# Aedes aegypti 5571785, Uncharacterized protein

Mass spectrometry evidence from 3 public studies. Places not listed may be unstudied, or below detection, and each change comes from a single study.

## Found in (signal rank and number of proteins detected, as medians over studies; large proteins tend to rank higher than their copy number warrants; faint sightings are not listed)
* midgut: rank 130 of 2900 (1 study)
* testis (Aedes aegypti with Wolbachia pipientis): rank 240 of 2400 (1 study)
* Aag-2 cells: rank 520 of 1400 (1 study)
* Aag-2 cells (Aedes aegypti with Chikungunya virus): rank 510 of 1300 (1 study)
* embryo (Aedes aegypti with Wolbachia pipientis): rank 550 of 1000 (1 study)

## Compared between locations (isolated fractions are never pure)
* Aedes aegypti | early embryo vs testis | 2.8x lower (n=3)